## Gallus gallus P21869 Casein kinase II subunit alpha'

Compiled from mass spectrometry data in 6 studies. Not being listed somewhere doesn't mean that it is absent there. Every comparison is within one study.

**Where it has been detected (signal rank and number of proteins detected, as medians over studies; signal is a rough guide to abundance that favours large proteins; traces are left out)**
- midbrain	rank 1700 of 5800 (1 study)
- DF-1 cells (Gallus gallus with Infectious bursal disease virus)	rank 1500 of 2900 (1 study)
- DF-1 cells	rank 1500 of 2800 (1 study)
- DT40 cells	rank 2300 of 5100 (2 studies, 1700 to 3000)
- brain	rank 3400 of 6300 (1 study)
- liver	rank 3200 of 5300 (1 study)